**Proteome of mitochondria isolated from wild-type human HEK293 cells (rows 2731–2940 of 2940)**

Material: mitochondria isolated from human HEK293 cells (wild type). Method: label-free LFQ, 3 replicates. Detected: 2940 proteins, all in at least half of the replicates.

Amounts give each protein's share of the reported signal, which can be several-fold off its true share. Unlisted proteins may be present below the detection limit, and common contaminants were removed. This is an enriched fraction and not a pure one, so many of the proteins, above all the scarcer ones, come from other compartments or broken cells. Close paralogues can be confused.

gene name,share (ppm),seen in,annotated in
SRRM2,5.3,2/3,nucleus
TBCE,5.3,2/3,cytoplasm and cytoskeleton
ARHGEF7,5.2,3/3,cell junction and focal adhesion
FXR2,5.2,3/3,cytoplasm and cytoplasmic ribonucleoprotein granule
CARHSP1,5.2,2/3,cytoplasm and p-body
CTPS2,5.2,2/3,
PFN2,5.2,2/3,cytoplasm and cytoskeleton
SMN1,5.1,2/3,nucleus and gem
CMBL,5.1,3/3,cytoplasm and cytosol
RSL1D1,5.1,3/3,nucleus and nucleolus
BIRC5,5.1,2/3,cytoplasm and nucleus
HRAS,5,3/3,cell membrane and Golgi
GSTP1,5,3/3,cytoplasm and mitochondrion
KIF2C,5,3/3,cytoplasm and cytoskeleton
TAFAZZIN,5,2/3,mitochondrion and cytoplasm
SLC30A7,5,2/3,Golgi and cytoplasmic vesicle
FAM234A,5,2/3,membrane
ITPA,5,2/3,cytoplasm
NSFL1C,5,2/3,nucleus and Golgi
ROCK1,5,2/3,cytoplasm and cytoskeleton
PARVA,4.9,3/3,cell junction and focal adhesion
NUP37,4.9,2/3,chromosome and centromere
ADNP,4.9,2/3,nucleus and chromosome
TAX1BP3,4.9,3/3,cytoplasm and nucleus
XPO5,4.9,2/3,nucleus and cytoplasm
FARP2,4.9,2/3,
DHFR,4.9,2/3,mitochondrion and cytoplasm
GEMIN5,4.8,2/3,nucleus and nucleoplasm
SEPHS1,4.8,2/3,cell membrane and nucleus
PEX19,4.8,3/3,cytoplasm and peroxisome
SLC16A10,4.8,3/3,cell membrane and basolateral cell membrane
C1orf53,4.8,2/3,
CSNK1E/CSNK1D,4.7,2/3,cytoplasm and nucleus
PTDSS2,4.7,3/3,endoplasmic reticulum
STX6,4.7,3/3,Golgi and recycling endosome membrane
DMAP1,4.7,2/3,nucleus and cytoplasm
RFC1,4.7,2/3,nucleus
RAB33B,4.7,3/3,Golgi and preautophagosomal structure membrane
ACSM3,4.7,2/3,mitochondrion
LRRC8C,4.7,3/3,cell membrane and endoplasmic reticulum
EIF2AK2,4.7,3/3,cytoplasm and nucleus
PFDN6,4.7,3/3,
FTSJ1,4.7,3/3,cytoplasm and nucleus
NCOA5,4.6,2/3,nucleus
PDXP,4.6,3/3,cytoplasm and cytosol
GOLGA7,4.6,2/3,Golgi
SPATA20,4.6,2/3,secreted
PPP1R10,4.6,3/3,nucleus and chromosome
NAGA,4.6,2/3,lysosome
STEAP3,4.6,2/3,endosome membrane
GCLM,4.6,2/3,
FBXO17,4.5,3/3,
YIPF3,4.5,2/3,cell membrane and cytoplasm
MTA2,4.5,2/3,nucleus
TMEM186,4.5,3/3,mitochondrion
FBXL20,4.4,3/3,cytoplasm
NIPBL,4.4,2/3,nucleus and chromosome
P3H3,4.4,3/3,endoplasmic reticulum
THOC2,4.4,3/3,nucleus and cytoplasm
RAB38,4.3,2/3,cell membrane and melanosome
CHTOP,4.3,2/3,nucleus and nucleolus
ULBP3,4.3,2/3,cell membrane
FIBP,4.3,3/3,nucleus and endomembrane system
PTDSS1,4.2,3/3,endoplasmic reticulum
NUP153,4.2,2/3,nucleus and nuclear pore complex
RPA1,4.2,2/3,nucleus and pml body
MFAP1,4.2,2/3,nucleus
SKIC3,4.2,2/3,cytoplasm and nucleus
ENY2,4.2,2/3,nucleus and nucleoplasm
PREP,4.2,2/3,cytoplasm
PM20D2,4.2,2/3,
BTN2A1,4.2,2/3,membrane
DDX39A,4.2,3/3,nucleus and cytoplasm
ADI1,4.2,3/3,cytoplasm and nucleus
BAG6,4.1,2/3,cytoplasm and cytosol
ARL8A,4.1,2/3,late endosome membrane and lysosome
SNRPB/SNRPN,4.1,3/3,cytoplasm and cytosol
EXOC3,4.1,2/3,cytoplasm and perinuclear region
SNX18,4.1,3/3,endomembrane system and endosome membrane
PRKRA,4.1,2/3,cytoplasm and perinuclear region
SNCA,4.1,3/3,cytoplasm and membrane
CTNNAL1,4,2/3,cytoplasm and cytoskeleton
OGDHL,4,3/3,mitochondrion
CYBA,4,2/3,cell membrane
NIBAN1,4,2/3,cytoplasm and membrane
GTF2F1,4,2/3,nucleus
SLC25A17,4,2/3,cytoplasm and peroxisome
MICALL1,4,2/3,recycling endosome membrane and late endosome membrane
RBM15,3.9,2/3,nucleus and nucleoplasm
PLPP1,3.9,2/3,cell membrane and apical cell membrane
GIGYF2,3.9,2/3,
PEX11B,3.9,2/3,peroxisome
UCK2,3.9,2/3,
INF2,3.9,3/3,cytoplasm and perinuclear region
NUS1,3.8,2/3,endoplasmic reticulum
SEL1L,3.8,2/3,endoplasmic reticulum
SHKBP1,3.8,3/3,lysosome
XPO7,3.8,2/3,cytoplasm and nucleus
MGRN1,3.8,3/3,early endosome and cytoplasm
ACOT7,3.8,2/3,cytoplasm and cytosol
UBE2C,3.8,3/3,
SCYL1,3.8,2/3,cytoplasm and cytoskeleton
DIDO1,3.8,2/3,cytoplasm and nucleus
DNAAF5,3.8,2/3,cytoplasm and dynein axonemal particle
CCDC50,3.7,2/3,cytoplasm
SNW1,3.7,3/3,nucleus
SERAC1,3.7,3/3,mitochondrion and endoplasmic reticulum
LUC7L3,3.7,2/3,nucleus
PEX3,3.7,2/3,peroxisome
RAB3GAP2,3.7,2/3,cytoplasm and endoplasmic reticulum
PDCD2L,3.7,3/3,
SEC24A,3.7,3/3,cytoplasmic vesicle and copii-coated vesicle membrane
HAUS1,3.7,2/3,cytoplasm and cytoskeleton
CCZ1/CCZ1B,3.6,2/3,lysosome
PYGL,3.6,3/3,cytoplasm and cytosol
IMMP2L,3.6,2/3,mitochondrion
PARD3,3.6,2/3,cytoplasm and endomembrane system
SEC31A,3.6,2/3,cytoplasm and cytoplasmic vesicle
FHOD1,3.5,2/3,cytoplasm and cytoskeleton
SAP18,3.5,2/3,nucleus and cytoplasm
NUBP2,3.5,3/3,nucleus and cytoplasm
ALG9,3.4,2/3,endoplasmic reticulum
EPN2,3.4,3/3,cytoplasm and cytoplasmic vesicle
UACA,3.4,2/3,nucleus and cytoplasm
FAM241A,3.4,2/3,membrane
CASP3,3.4,2/3,cytoplasm
MIGA2,3.4,2/3,mitochondrion
PLCB3,3.4,2/3,cytoplasm and membrane
MON1B,3.3,3/3,
SPC24,3.3,2/3,nucleus and chromosome
IK,3.3,2/3,nucleus and nucleoplasm
CLU,3.3,2/3,secreted and cytoplasm
JAK1,3.3,2/3,endomembrane system
GGCT,3.3,2/3,
NCS1,3.3,2/3,Golgi and postsynaptic density
APPL1,3.3,2/3,early endosome membrane and nucleus
SLC17A5,3.2,2/3,basolateral cell membrane and cytoplasmic vesicle
CHERP,3.2,2/3,cytoplasm and perinuclear region
OXSR1,3.2,2/3,cytoplasm
EIF4E2,3.2,2/3,cytoplasm and p-body
WBP2,3.2,2/3,cytoplasm and nucleus
GSTM3,3.2,2/3,cytoplasm
SATB1,3.1,2/3,nucleus and pml body
PRR11,3.1,2/3,cytoplasm and nucleus
RAB29,3.1,2/3,cell membrane and cytoplasm
EDIL3,3.1,2/3,secreted
CACNA2D1,3,2/3,membrane and cell membrane
THOC6,3,2/3,nucleus
GOSR2,3,2/3,Golgi and endoplasmic reticulum
PCLAF,3,2/3,nucleus and cytoplasm
ABCB1,3,2/3,cell membrane and apical cell membrane
ABLIM1,3,2/3,cytoplasm and cytoskeleton
ITSN2,3,3/3,cytoplasm
PYGB,2.9,2/3,
KDM1A,2.9,2/3,nucleus and chromosome
ERO1B,2.9,2/3,endoplasmic reticulum
ABCA3,2.9,2/3,endosome and multivesicular body membrane
RUFY1,2.9,2/3,early endosome membrane
UBR4,2.8,3/3,cytoplasm and cytoskeleton
VMA22,2.8,2/3,endosome and lysosome
DAB2,2.8,3/3,cytoplasm and cytoplasmic vesicle
MVB12A,2.8,2/3,cytoplasm and nucleus
LRRC8D,2.8,2/3,cell membrane and endoplasmic reticulum
TCEA1,2.8,2/3,nucleus
NF2,2.7,2/3,cell projection and filopodium membrane
NVL,2.7,2/3,nucleus and nucleoplasm
FAM98A,2.7,2/3,
PIH1D1,2.7,2/3,nucleus
TMEM94,2.6,2/3,endoplasmic reticulum
COL4A2,2.6,2/3,secreted and extracellular space
FKBP9,2.6,2/3,endoplasmic reticulum
KPNA4,2.6,2/3,cytoplasm and nucleus
CCDC86,2.6,2/3,nucleus and chromosome
HPCAL1/HPCA,2.5,2/3,membrane
NCAPD3,2.5,2/3,nucleus
VASP,2.5,3/3,cytoplasm and cytoskeleton
PRPF4,2.5,2/3,nucleus
HERC2,2.5,2/3,cytoplasm and cytoskeleton
EIF2B1,2.4,2/3,cytoplasm and cytosol
EXOC6,2.4,2/3,cytoplasm and perinuclear region
UGT8,2.4,2/3,membrane and endoplasmic reticulum
NRDC,2.3,2/3,mitochondrion and cell projection
POLR2B,2.3,2/3,nucleus
OS9,2.3,2/3,endoplasmic reticulum
UCHL5,2.2,2/3,cytoplasm and nucleus
ENO2/ENO3,2.2,2/3,cytoplasm and cell membrane
PHF3,2.2,2/3,
ADCY9,2.2,2/3,cell membrane
PQBP1,2.2,2/3,nucleus and cytoplasmic granule
GSS,2.2,2/3,
NDRG3,2.1,2/3,
RRP12,2.1,3/3,nucleus and nucleolus
CAPN1,2.1,2/3,cytoplasm and cell membrane
ATP11A,2.1,2/3,cell membrane and early endosome
CRELD1,2.1,2/3,membrane
RABL6,2,2/3,cytoplasm and nucleus
ESRRA,2,2/3,nucleus and cytoplasm
RBM42,2,2/3,nucleus and cytoplasm
ATRN,2,2/3,cell membrane and secreted
IGBP1,1.9,3/3,cytoplasm
SRRM1,1.9,2/3,nucleus
NAAA,1.9,2/3,lysosome and membrane
CUL7,1.8,2/3,cytoplasm and cytoskeleton
NCAPG2,1.8,3/3,nucleus
WDR36,1.6,2/3,nucleus and nucleolus
PIGO,1.6,2/3,endoplasmic reticulum
EHHADH,1.6,2/3,peroxisome
GPHN,1.5,2/3,postsynaptic cell membrane and cell membrane
BUD31,1.4,2/3,nucleus
NT5DC1,1.4,2/3,